BP2813 – Inositol monophosphatase-family protein OS, Bordetella pertussis

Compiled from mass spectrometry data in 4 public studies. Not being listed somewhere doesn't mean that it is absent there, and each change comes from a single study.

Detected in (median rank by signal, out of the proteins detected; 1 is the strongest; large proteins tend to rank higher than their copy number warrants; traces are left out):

• cultured cells [#590 of 1500 (3 studies, 480 to 980)]

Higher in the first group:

• Bordetella pertussis Tohama I cultured in Steiner-Scholte medium; hfq deletion vs wild type, both in iron-depleted medium: quantified only in hfq mutant iron-depleted (n=4)

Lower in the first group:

• Bordetella pertussis Tohama I bacterial cells grown in Stainer-Scholte medium; JN1 rplN 5'-UTR mutant vs wild type: 1.5x (n=3)